DG 16:0_20:4

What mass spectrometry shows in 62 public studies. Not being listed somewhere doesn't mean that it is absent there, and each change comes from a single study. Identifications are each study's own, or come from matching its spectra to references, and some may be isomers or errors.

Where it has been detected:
  liver (Mus musculus)  7 studies
  blood plasma (Mus musculus)  7 studies
  blood plasma (Homo sapiens)  6 studies
  brain (Mus musculus)  3 studies
  HEK293 cells (Homo sapiens)  2 studies
  left ventricle (Homo sapiens)  2 studies
  A549 cells (Homo sapiens)  2 studies
  iPSC-derived microglia (Homo sapiens)  2 studies
  heart (Mus musculus)  2 studies
  basal ganglia (Mus musculus)  2 studies
  cerebellum (Mus musculus)  2 studies
  cerebral cortex (Mus musculus)  2 studies
  hippocampus (Mus musculus)  2 studies
  hypothalamus (Mus musculus)  2 studies
  medulla (Mus musculus)  2 studies
  midbrain (Mus musculus)  2 studies
  olfactory bulb (Mus musculus)  2 studies
  pons (Mus musculus)  2 studies
  thalamus (Mus musculus)  2 studies
  liver tumor (Mus musculus)  2 studies
  lung (Mus musculus)  2 studies
  blood plasma (Canis lupus familiaris)  1 study
  17CM98 cells (Canis lupus familiaris)  1 study
  Abram cells (Canis lupus familiaris)  1 study
  Angus cells (Canis lupus familiaris)  1 study
  Bliley cells (Canis lupus familiaris)  1 study
  CML10C2 cells (Canis lupus familiaris)  1 study
  CML6M cells (Canis lupus familiaris)  1 study
  CMT12 cells (Canis lupus familiaris)  1 study
  CMT27 cells (Canis lupus familiaris)  1 study
  CTAC cells (Canis lupus familiaris)  1 study
  Cindy-HSA cells (Canis lupus familiaris)  1 study
  D17 cells (Canis lupus familiaris)  1 study
  DH82 cells (Canis lupus familiaris)  1 study
  Den-HSA cells (Canis lupus familiaris)  1 study
  Gracie cells (Canis lupus familiaris)  1 study
  HMPOS cells (Canis lupus familiaris)  1 study
  Jones cells (Canis lupus familiaris)  1 study
  Kinsey cells (Canis lupus familiaris)  1 study
  McKinley cells (Canis lupus familiaris)  1 study
  Moresco cells (Canis lupus familiaris)  1 study
  Nike cells (Canis lupus familiaris)  1 study
  OS24 cells (Canis lupus familiaris)  1 study
  OSA8 cells (Canis lupus familiaris)  1 study
  PARKS cells (Canis lupus familiaris)  1 study
  SB cells (Canis lupus familiaris)  1 study
  STSA-1 cells (Canis lupus familiaris)  1 study
  Tyler1 cells (Canis lupus familiaris)  1 study
  Tyler2 cells (Canis lupus familiaris)  1 study
  Yamane cells (Canis lupus familiaris)  1 study
  whole body (Haemonchus contortus)  1 study
  tongue (Homo sapiens)  1 study
  subcutaneous adipose tissue (Homo sapiens)  1 study
  visceral adipose tissue (Homo sapiens)  1 study
  adipose stem cells (Homo sapiens)  1 study
  superior frontal grey matter (Homo sapiens)  1 study
  superior frontal white matter (Homo sapiens)  1 study
  superior parietal grey matter (Homo sapiens)  1 study
  superior parietal white matter (Homo sapiens)  1 study
  umbilical cord blood plasma (Homo sapiens)  1 study
  U2OS cells (Homo sapiens)  1 study
  MCF-7 cells (Homo sapiens)  1 study
  T-47D cells (Homo sapiens)  1 study
  MIA PaCa-2 cells (Homo sapiens)  1 study
  dorsolateral prefrontal cortex (Homo sapiens)  1 study
  HT-1080 cells (Homo sapiens)  1 study
  microglia (Homo sapiens)  1 study
  white adipose tissue (Homo sapiens)  1 study
  brain (Mesocricetus auratus)  1 study
  adrenal gland (Mus musculus)  1 study
  brown adipose tissue (Mus musculus)  1 study
  ear skin (Mus musculus)  1 study
  eye (Mus musculus)  1 study
  kidney (Mus musculus)  1 study
  skeletal muscle (Mus musculus)  1 study
  small intestine (Mus musculus)  1 study
  testis (Mus musculus)  1 study
  white adipose tissue (Mus musculus)  1 study
  cecal contents (Mus musculus)  1 study
  cecal contents (Mus musculus with Clostridioides difficile)  1 study
  bone marrow-derived macrophages (Mus musculus)  1 study
  retina (Mus musculus)  1 study
  lung (Mus musculus with Mycobacterium tuberculosis)  1 study
  inguinal adipose tissue (Mus musculus)  1 study
  perigonadal adipose tissue (Mus musculus)  1 study
  heart ventricle (Mus musculus)  1 study
  mPDAC1 cells (Mus musculus)  1 study
  pancreatic cancer cells (Mus musculus)  1 study
  microglia (Mus musculus)  1 study
  cortex (Mus musculus)  1 study
  white adipose tissue (Myotis lucifugus)  1 study
  blood serum (Rattus norvegicus)  1 study
  blood plasma (Rattus norvegicus)  1 study
  hippocampus (Rattus norvegicus)  1 study
  gastrocnemius muscle (Rattus norvegicus)  1 study
  heart (Rattus norvegicus)  1 study
  kidney (Rattus norvegicus)  1 study
  lung (Rattus norvegicus)  1 study
  liver (Rattus norvegicus)  1 study

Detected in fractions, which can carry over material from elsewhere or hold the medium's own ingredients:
  SH-SY5Y cells, endolysosomes (Homo sapiens)  1 study
  skeletal muscle, mitochondria (Mus musculus)  1 study
  kidney cortex, mitochondria (Rattus norvegicus)  1 study

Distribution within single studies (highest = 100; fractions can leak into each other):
  Mus musculus: medulla 100, pons 68, cerebellum 56, thalamus 49, down to olfactory bulb 22

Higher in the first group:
  human A549 lung cancer cells with doxycycline-inducible NRF2 shRNA and rescue construct; doxycycline vs no doxycycline, luciferase construct: 1.7× (n=4)
  atria of approximately 20-week-old female FVB/N mice; dnPI3K transgene (homozygous) vs non-transgenic, females: 1.5× (n=10)
  blood plasma of male C57BL/6 mice; high-fat diet for 10 weeks vs chow diet, both in adult mice: 2.2× (n=10)
  blood plasma of adult male FVB/NJ mice; streptozotocin-induced diabetes (16 weeks) vs non-diabetic vehicle: 2.3× (n=6)
  bone marrow-derived macrophages from male C57BL/6J mice; TLR2 ligand (48 h) vs untreated: 1.5× (n=4)
  bone marrow-derived macrophages from male C57BL/6J mice; TLR3 ligand (48 h) vs untreated: 2.3× (n=4)
  bone marrow-derived macrophages from male C57BL/6J mice; TLR4 ligand (48 h) vs untreated: 2.7× (n=4)
  bone marrow-derived macrophages from male C57BL/6J mice; TLR7 ligand (48 h) vs untreated: 2.8× (n=4)
  bone marrow-derived macrophages from male C57BL/6J mice; TLR9 ligand (48 h) vs untreated: 3× (n=4)
  bone marrow-derived macrophages differentiated in culture from C57BL/6J mice; TLR7 ligand (24 h) vs untreated: 1.7× (n=4)
  bone marrow-derived macrophages differentiated in culture from C57BL/6J mice; TLR9 ligand (24 h) vs untreated: 1.8× (n=4)
  bone marrow-derived macrophages differentiated in culture from C57BL/6J mice; TLR4 ligand (48 h) vs untreated: 1.8× (n=4)
  bone marrow-derived macrophages differentiated in culture from C57BL/6J mice; TLR7 ligand (48 h) vs untreated: 2.1× (n=4)
  bone marrow-derived macrophages differentiated in culture from C57BL/6J mice; TLR9 ligand (48 h) vs untreated: 2.2× (n=4)
  bone marrow-derived macrophages from C57BL/6J mice; TLR2 ligand (48 h) vs untreated: 1.6× (n=4)
  bone marrow-derived macrophages from C57BL/6J mice; TLR3 ligand (48 h) vs untreated: 1.6× (n=4)
  bone marrow-derived macrophages from C57BL/6J mice; TLR4 ligand (48 h) vs untreated: 2.5× (n=4)
  bone marrow-derived macrophages from C57BL/6J mice; TLR7 ligand (48 h) vs untreated: 1.8× (n=4); this study has 2 more such comparisons
  bone marrow-derived macrophages from C57BL/6J mice, wild-type; interferon-beta vs untreated: 1.8× (n=4)
  bone marrow-derived macrophages from C57BL/6J mice, wild-type; interferon-gamma vs untreated: 1.6× (n=4)
  bone marrow-derived macrophages from C57BL/6J mice, wild-type; TLR3 ligand vs untreated: 1.7× (n=4)
  bone marrow-derived macrophages from C57BL/6J mice, wild-type; TLR4 ligand vs untreated: 1.6× (n=4); this study has 3 more such comparisons
  left ventricle heart tissue of mice; infarct region 3 h after ischemia/reperfusion vs sham control: 2.3× (n=6)
  left ventricle heart tissue of mice; infarct region 24 h after ischemia/reperfusion vs sham control: 1.7× (n=6)
  left ventricle heart tissue of mice; infarct region 3 days after ischemia/reperfusion vs sham control: 2× (n=6)
  left ventricle heart tissue of mice; border region 3 h after ischemia/reperfusion vs sham control: 1.8× (n=6)
  left ventricle heart tissue of mice; border region 3 days after ischemia/reperfusion vs sham control: 1.9× (n=6)
  ventricles of 26-week-old male mice; dilated cardiomyopathy vs non-transgenic, both on standard chow: 1.8× (n=7)
  liver of male C57BL/6 mice at 24 weeks of diet; trans-fat diet vs control diet, 24 weeks: 1.5× (n=6)
  human MCF-7 breast cancer cells; giredestrant (1 nM, 7 days) vs DMSO: 1.9× (n=4)
  human MCF-7 breast cancer cells; giredestrant plus palbociclib (7 days) vs DMSO: 1.7× (n=4)
  mouse pancreatic ductal adenocarcinoma mPDAC1 cells cultured in RPMI; alpha-eleostearic acid (50 uM, 24 h) vs vehicle, in RPMI: 2.3× (n=3)
  mouse pancreatic ductal adenocarcinoma mPDAC1 cells cultured in tumor interstitial fluid medium (TIFM); alpha-eleostearic acid (50 uM, 24 h) vs vehicle, in TIFM: 3.4× (n=3)
  mouse pancreatic ductal adenocarcinoma mPDAC1 cells cultured in TIFM supplemented with arginine (1.149 mM); alpha-eleostearic acid (50 uM, 24 h) vs vehicle, in TIFM plus arginine: 3.3× (n=3)
  mouse mPDAC1 pancreatic cancer cells cultured in TIFM (tumor interstitial fluid medium); tung oil-BSA vs fatty acid-free BSA, cells in TIFM: 3× (n=3)
  human T-47D breast cancer cells; giredestrant (1 nM, 7 days) vs DMSO: 1.6× (n=4)
  tongue epithelial tissue of oral cancer patients; oral squamous cell carcinoma vs healthy contralateral tongue tissue: 1.7× (n=10)

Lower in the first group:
  human A549 lung cancer cells with doxycycline-inducible NRF2 shRNA and rescue construct; NRF2 Neh4,5 mutant vs luciferase construct, both with doxycycline: 1.9× (n=4)
  blood plasma of adult male FVB/N mice; swim training (4 weeks) vs non-swimming: 2.1× (n=6)
  brown adipose tissue of 8-10 week old male C57BL/6J mice; Fads2 knockout vs wild type: 4.8× (n=3)
  ear skin of 8-10 week old male C57BL/6J mice; Fads2 knockout vs wild type: 2.8× (n=3)
  eye of 8-10 week old male C57BL/6J mice; Fads2 knockout vs wild type: 3.1× (n=3)
  kidney of 8-10 week old male C57BL/6J mice; Fads2 knockout vs wild type: 6.1× (n=3)
  liver of 8-10 week old male C57BL/6J mice; Fads2 knockout vs wild type: 3.8× (n=3)
  lung of adult female BALB/c mice; 4 weeks after Mycobacterium tuberculosis infection vs uninfected: 1.6× (n=6)
  skeletal muscle of 8-10 week old male C57BL/6J mice; Fads2 knockout vs wild type: 3.9× (n=3)
  small intestine of 8-10 week old male C57BL/6J mice; Fads2 knockout vs wild type: 10× (n=3)
  testis of 8-10 week old male C57BL/6J mice; Fads2 knockout vs wild type: 3.4× (n=3)
  human U2OS osteosarcoma cells expressing Dmr-PERK; dimerizer (8 h) vs untreated: 1.6× (n=3)
  human U2OS osteosarcoma cells expressing Dmr-PERK; dimerizer (24 h) vs untreated: 1.7× (n=3)